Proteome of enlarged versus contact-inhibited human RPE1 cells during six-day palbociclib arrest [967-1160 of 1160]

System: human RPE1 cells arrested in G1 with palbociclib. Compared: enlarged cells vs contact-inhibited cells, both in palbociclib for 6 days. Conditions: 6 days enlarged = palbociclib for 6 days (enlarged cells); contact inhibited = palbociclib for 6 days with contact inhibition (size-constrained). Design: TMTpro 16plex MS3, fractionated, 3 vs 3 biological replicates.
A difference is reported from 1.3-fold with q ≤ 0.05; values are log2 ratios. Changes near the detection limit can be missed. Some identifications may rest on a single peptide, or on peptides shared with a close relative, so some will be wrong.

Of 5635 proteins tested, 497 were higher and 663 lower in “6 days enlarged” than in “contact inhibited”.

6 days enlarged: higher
LRCH4 (Leucine-rich repeat and calponin homology domain-containing protein 4): +0.4; ITGA5 (Integrin alpha-5): +0.4; SLC25A1 (Tricarboxylate transport protein, mitochondrial): +0.4; CAMK2D (Calcium/calmodulin-dependent protein kinase type II subunit delta): +0.4; WDR77 (Methylosome protein WDR77): +0.4; SLC9A7 (Sodium/hydrogen exchanger 7): +0.4; HPS3 (BLOC-2 complex member HPS3): +0.4; RAB8B (Ras-related protein Rab-8B): +0.4; VWA8 (von Willebrand factor A domain-containing protein 8): +0.4; STEAP3 (Metalloreductase STEAP3): +0.4; ZEB1 (Zinc finger E-box-binding homeobox 1): +0.4; DHRS7B (Dehydrogenase/reductase SDR family member 7B): +0.4.
DUT (Deoxyuridine 5'-triphosphate nucleotidohydrolase, mitochondrial): +0.4; C8orf33 (UPF0488 protein C8orf33): +0.4.

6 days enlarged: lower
RBMS3 (RNA-binding motif, single-stranded-interacting protein 3): -0.5; NELFA (Negative elongation factor A): -0.5; GPATCH8 (G patch domain-containing protein 8): -0.5; CALU (Calumenin): -0.5; GALE (UDP-glucose 4-epimerase): -0.5; TES (Testin): -0.5; HYCC1 (Hyccin): -0.5; RPL22L1 (Ribosomal protein eL22-like): -0.5; IK (Protein Red): -0.5; LMAN2 (Vesicular integral-membrane protein VIP36): -0.5; RBMS1 (RNA-binding motif, single-stranded-interacting protein 1): -0.5; ADSS2 (Adenylosuccinate synthetase isozyme 2): -0.5; AMIGO2 (Amphoterin-induced protein 2): -0.5; BRD1 (Bromodomain-containing protein 1): -0.5; TXNL4A (Thioredoxin-like protein 4A): -0.5; ANP32E (Acidic leucine-rich nuclear phosphoprotein 32 family member E): -0.5; CNPY3 (Protein canopy homolog 3): -0.5; UNK (RING finger protein unkempt homolog): -0.5.
UCK2 (Uridine-cytidine kinase 2): -0.5; SNX27 (Sorting nexin-27): -0.5; BLVRB (Flavin reductase (NADPH)): -0.5; VPS13D (Intermembrane lipid transfer protein VPS13D): -0.5; PPIB (Peptidyl-prolyl cis-trans isomerase B): -0.5; PAF1 (RNA polymerase II-associated factor 1 homolog): -0.5; SELENOS (Selenoprotein S): -0.5; MYADM (Myeloid-associated differentiation marker): -0.5; EML3 (Echinoderm microtubule-associated protein-like 3): -0.4; HSPA1A (Heat shock 70 kDa protein 1A): -0.4; MANF (Mesencephalic astrocyte-derived neurotrophic factor): -0.4; HNRNPA0 (Heterogeneous nuclear ribonucleoprotein A0): -0.4; FRG1 (Protein FRG1): -0.4; BMI1 (Polycomb complex protein BMI-1): -0.4; HNRNPUL1 (Heterogeneous nuclear ribonucleoprotein U-like protein 1): -0.4; FAM98B (Protein FAM98B): -0.4; PIR (Pirin): -0.4; ZC3H4 (Zinc finger CCCH domain-containing protein 4): -0.4.
RB1CC1 (RB1-inducible coiled-coil protein 1): -0.4; CALD1 (Caldesmon): -0.4; CCDC144BP (Putative coiled-coil domain-containing protein 144B): -0.4; CD276 (CD276 antigen): -0.4; CBX3 (Chromobox protein homolog 3): -0.4; UTP25 (U3 small nucleolar RNA-associated protein 25 homolog): -0.4; TANK (TRAF family member-associated NF-kappa-B activator): -0.4; ZBTB38 (Zinc finger and BTB domain-containing protein 38): -0.4; RALY (RNA-binding protein Raly): -0.4; RBM6 (RNA-binding protein 6): -0.4; HTATSF1 (17S U2 SnRNP complex component HTATSF1): -0.4; LIG3 (DNA ligase 3): -0.4; SFPQ (Splicing factor, proline- and glutamine-rich): -0.4; PPP1R13L (RelA-associated inhibitor): -0.4; C9orf78 (Splicing factor C9orf78): -0.4; SP1 (Transcription factor Sp1): -0.4; STXBP5 (Syntaxin-binding protein 5): -0.4; TPM3 (Tropomyosin alpha-3 chain): -0.4.
CHPF (Chondroitin sulfate synthase 2): -0.4; ZFR (Zinc finger RNA-binding protein): -0.4; PHF5A (PHD finger-like domain-containing protein 5A): -0.4; PLP2 (Proteolipid protein 2): -0.4; TARDBP (TAR DNA-binding protein 43): -0.4; HNRNPUL2 (Heterogeneous nuclear ribonucleoprotein U-like protein 2): -0.4; ERP44 (Endoplasmic reticulum resident protein 44): -0.4; SNX12 (Sorting nexin-12): -0.4; TBCEL (Tubulin-specific chaperone cofactor E-like protein): -0.4; CCAR2 (Cell cycle and apoptosis regulator protein 2): -0.4; THBS3 (Thrombospondin-3): -0.4; AIP (AH receptor-interacting protein): -0.4; NCOA5 (Nuclear receptor coactivator 5): -0.4; DAD1 (Dolichyl-diphosphooligosaccharide--protein glycosyltransferase subunit DAD1): -0.4; C3orf38 (Uncharacterized protein C3orf38): -0.4; RAB2B (Ras-related protein Rab-2B): -0.4; LAMP2 (Lysosome-associated membrane glycoprotein 2): -0.4; SCARB2 (Lysosome membrane protein 2): -0.4.
EPB41 (Protein 4.1): -0.4; ARHGEF40 (Rho guanine nucleotide exchange factor 40): -0.4; CLASRP (CLK4-associating serine/arginine rich protein): -0.4; GPC1 (Glypican-1): -0.4; C8orf82 (UPF0598 protein C8orf82): -0.4; C19orf25 (UPF0449 protein C19orf25): -0.4; ACOT2 (Acyl-coenzyme A thioesterase 2, mitochondrial): -0.4; RAD21 (Double-strand-break repair protein rad21 homolog): -0.4; ADO (2-aminoethanethiol dioxygenase): -0.4; UTP3 (Something about silencing protein 10): -0.4; EIF1B (Eukaryotic translation initiation factor 1b): -0.4; YTHDC2 (3'-5' RNA helicase YTHDC2): -0.4; TSPAN4 (Tetraspanin-4): -0.4; FLNA (Filamin-A): -0.4; SLC25A12 (Electrogenic aspartate/glutamate antiporter SLC25A12, mitochondrial): -0.4; TMBIM1 (Protein lifeguard 3): -0.4; BET1L (BET1-like protein): -0.4; PI4KA (Phosphatidylinositol 4-kinase alpha): -0.4.
SEC24D (Protein transport protein Sec24D): -0.4; AMOTL1 (Angiomotin-like protein 1): -0.4; DDX17 (Probable ATP-dependent RNA helicase DDX17): -0.4; CTNNA1 (Catenin alpha-1): -0.4; TMEM106B (Transmembrane protein 106B): -0.4; SRSF10 (Serine/arginine-rich splicing factor 10): -0.4; THEM6 (Protein THEM6): -0.4; PHLDA1 (Pleckstrin homology-like domain family A member 1): -0.4; CTCF (Transcriptional repressor CTCF): -0.4; DSTN (Destrin): -0.4; PSIP1 (PC4 and SFRS1-interacting protein): -0.4; WBP11 (WW domain-binding protein 11): -0.4; ANTXR1 (Anthrax toxin receptor 1): -0.4; SUGP1 (SURP and G-patch domain-containing protein 1): -0.4; NUMA1 (Nuclear mitotic apparatus protein 1): -0.4; SAP18 (Histone deacetylase complex subunit SAP18): -0.4; HNRNPH3 (Heterogeneous nuclear ribonucleoprotein H3): -0.4; PON2 (Serum paraoxonase/arylesterase 2): -0.4.
TERF2IP (Telomeric repeat-binding factor 2-interacting protein 1): -0.4; ACSF2 (Medium-chain acyl-CoA ligase ACSF2, mitochondrial): -0.4; SLAIN2 (SLAIN motif-containing protein 2): -0.4; EML1 (Echinoderm microtubule-associated protein-like 1): -0.4; THOC6 (THO complex subunit 6): -0.4; APPL1 (DCC-interacting protein 13-alpha): -0.4; CUX1 (Homeobox protein cut-like 1): -0.4; BPTF (Nucleosome-remodeling factor subunit BPTF): -0.4; SRSF6 (Serine/arginine-rich splicing factor 6): -0.4; JUND (Transcription factor JunD): -0.4; TP53BP2 (Apoptosis-stimulating of p53 protein 2): -0.4; MSRB3 (Methionine-R-sulfoxide reductase B3): -0.4; BDH2 (Dehydrogenase/reductase SDR family member 6): -0.4; YLPM1 (YLP motif-containing protein 1): -0.4; CCDC9 (Coiled-coil domain-containing protein 9): -0.4; SIRT6 (NAD-dependent protein deacylase sirtuin-6): -0.4; NAGK (N-acetyl-D-glucosamine kinase): -0.4; PPIL3 (Peptidyl-prolyl cis-trans isomerase-like 3): -0.4.
LSM8 (U6 snRNA-associated Sm-like protein LSm8): -0.4; SUMF1 (Formylglycine-generating enzyme): -0.4; LIX1L (LIX1-like protein): -0.4; SACS (Sacsin): -0.4; GTF2A1 (Transcription initiation factor IIA subunit 1): -0.4; SELENON (Selenoprotein N): -0.4; CPSF2 (Cleavage and polyadenylation specificity factor subunit 2): -0.4; S100A11 (Protein S100-A11): -0.4; SREK1 (Splicing regulatory glutamine/lysine-rich protein 1): -0.4; AQR (RNA helicase aquarius): -0.4; GSTM2 (Glutathione S-transferase Mu 2): -0.4; AJUBA (LIM domain-containing protein ajuba): -0.4; MED8 (Mediator of RNA polymerase II transcription subunit 8): -0.4; EHD3 (EH domain-containing protein 3): -0.4; ARAP3 (Arf-GAP with Rho-GAP domain, ANK repeat and PH domain-containing protein 3): -0.4; NUDT21 (Cleavage and polyadenylation specificity factor subunit 5): -0.4; TAGLN2 (Transgelin-2): -0.4; SMU1 (WD40 repeat-containing protein SMU1): -0.4.
WDR82 (WD repeat-containing protein 82): -0.4; SRSF7 (Serine/arginine-rich splicing factor 7): -0.4; ISOC2 (Isochorismatase domain-containing protein 2): -0.4; PPHLN1 (Periphilin-1): -0.4; TGFB1 (Transforming growth factor beta-1 proprotein): -0.4; RBMXL1 (RNA binding motif protein, X-linked-like-1): -0.4; PALS2 (Protein PALS2): -0.4; NEU1 (Sialidase-1): -0.4; LOX (Protein-lysine 6-oxidase): -0.4; SCAF4 (SR-related and CTD-associated factor 4): -0.4; KLHL5 (Kelch-like protein 5): -0.4; MAT2A (S-adenosylmethionine synthase isoform type-2): -0.4; SLC12A2 (Solute carrier family 12 member 2): -0.4; NOL3 (Nucleolar protein 3): -0.4; RABAC1 (Prenylated Rab acceptor protein 1): -0.4; DOP1B (Protein DOP1B): -0.4; CTBP1 (C-terminal-binding protein 1): -0.4; FNBP1L (Formin-binding protein 1-like): -0.4.
CHAMP1 (Chromosome alignment-maintaining phosphoprotein 1): -0.4; GPS2 (G protein pathway suppressor 2): -0.4; STX7 (Syntaxin-7): -0.4; PLA2G4B (Cytosolic phospholipase A2 beta): -0.4; ABCC1 (Multidrug resistance-associated protein 1): -0.4; SQLE (Squalene monooxygenase): -0.4; GOLGA2 (Golgin subfamily A member 2): -0.4; PCM1 (Pericentriolar material 1 protein): -0.4; DMAP1 (DNA methyltransferase 1-associated protein 1): -0.4; MAPRE2 (Microtubule-associated protein RP/EB family member 2): -0.4; PPP4R3A (Serine/threonine-protein phosphatase 4 regulatory subunit 3A): -0.4; HS1BP3 (HCLS1-binding protein 3): -0.4; TMED10 (Transmembrane emp24 domain-containing protein 10): -0.4; PPIL1 (Peptidyl-prolyl cis-trans isomerase-like 1): -0.4; SPAG7 (Sperm-associated antigen 7): -0.4; ERLEC1 (Endoplasmic reticulum lectin 1): -0.4; PNPLA6 (Patatin-like phospholipase domain-containing protein 6): -0.4; NAXD (ATP-dependent (S)-NAD(P)H-hydrate dehydratase): -0.4.